# Rhizobium favelukesii LPU83_3587, Transglutaminase-like domain-containing protein [W6RFW3]

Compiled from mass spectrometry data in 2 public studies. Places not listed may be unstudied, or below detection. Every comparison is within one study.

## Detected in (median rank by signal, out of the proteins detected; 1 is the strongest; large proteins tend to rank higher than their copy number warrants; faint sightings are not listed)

• cultured cells  rank 1100 of 3300 (1 study)

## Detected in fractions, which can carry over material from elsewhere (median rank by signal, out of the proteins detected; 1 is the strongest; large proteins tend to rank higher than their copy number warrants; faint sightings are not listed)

• cultured cells, cytosol  rank 380 of 1800 (1 study)
• cultured cells, membranes  rank 590 of 2800 (1 study)